Title: Oryza sativa Os03g0208900 Os03g0208900 protein

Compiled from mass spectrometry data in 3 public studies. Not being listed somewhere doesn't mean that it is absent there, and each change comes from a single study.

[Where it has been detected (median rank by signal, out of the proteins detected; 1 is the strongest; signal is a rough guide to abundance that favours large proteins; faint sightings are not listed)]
- seed; #1700 of 6000 (1 study)
- leaf; #2000 of 7700 (2 studies, 1600 to 2400)
- seedling; #1800 of 4200 (1 study)